8-Aminooctanoic acid

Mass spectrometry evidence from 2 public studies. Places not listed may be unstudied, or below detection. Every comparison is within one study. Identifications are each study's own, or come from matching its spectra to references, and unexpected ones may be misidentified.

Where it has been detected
- blood serum (Mus musculus) | 1 study
- blood serum (Mus musculus with Bacteroides thetaiotaomicron with Collinsella aerofaciens with Eubacterium rectale with Parabacteroides distasonis with Edwardsiella tarda) | 1 study
- blood serum (Mus musculus with Bacteroides thetaiotaomicron with Collinsella aerofaciens with Eubacterium rectale with Parabacteroides distasonis with Edwardsiella tarda with Clostridium sporogenes) | 1 study
- feces (microbial community with Capra hircus) | 1 study